Title: Vaccinia virus VACWR199 (Ankyrin repeat protein B19)

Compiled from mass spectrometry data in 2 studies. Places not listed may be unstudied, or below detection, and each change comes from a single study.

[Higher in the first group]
human HFFF-TERT fibroblasts; MG132 (from 2 h after infection) vs no MG132, in vaccinia virus infection at 12 h: 1.5-fold (n=3)
human PANC-1 pancreatic carcinoma cells; vvDD-IL15 vaccinia virus infection vs mock: 7.4-fold (n=4)
human PANC-1 pancreatic carcinoma cells; vvDD-IL2 vaccinia virus infection vs mock: 4.9-fold (n=4)